Metabolites identified in the large intestine of uninfected, untreated mice (C8 LC-MS/MS, positive mode)

Large intestine tissue was taken from control mice that were neither infected with Trypanosoma cruzi, the parasite that causes Chagas disease, nor given any drug. They serve as the baseline for a study of acute infection treated with carnitine or with benznidazole, the standard antiparasitic drug. Metabolites were extracted with aqueous methanol and then dichloromethane-methanol, and were named by matching fragment spectra to reference libraries.

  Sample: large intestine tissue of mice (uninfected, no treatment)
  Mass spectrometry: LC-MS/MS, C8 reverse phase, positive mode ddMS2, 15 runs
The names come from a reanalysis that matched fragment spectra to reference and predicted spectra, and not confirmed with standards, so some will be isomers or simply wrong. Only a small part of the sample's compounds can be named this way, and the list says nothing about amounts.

  Arginine	seen in 15 of 15 runs
  Glycerophosphocholine	seen in 15 of 15 runs
  Tryptophan	seen in 13 of 15 runs
  Phosphocholine	seen in 12 of 15 runs
  CAR 2:0	seen in 10 of 15 runs
  Glutamic acid	seen in 8 of 15 runs
  Lumichrome	seen in 6 of 15 runs
  Uracil	seen in 6 of 15 runs
  Serylphenylalanine	seen in 5 of 15 runs
  S-Adenosylmethionine	seen in 4 of 15 runs
  Spermine	seen in 4 of 15 runs
  Kynurenine	seen in 2 of 15 runs
  N-Acetylmethionine	seen in 2 of 15 runs
  O-Desmethylangolensin	seen in 2 of 15 runs

Choline head-group metabolites (glycerophosphocholine and phosphocholine) appear alongside amino acids, acetylcarnitine and the polyamine spermine. O-desmethylangolensin is made by gut bacteria from the soy isoflavone daidzein, so it likely reflects diet and microbiota. Lumichrome is a breakdown product of riboflavin.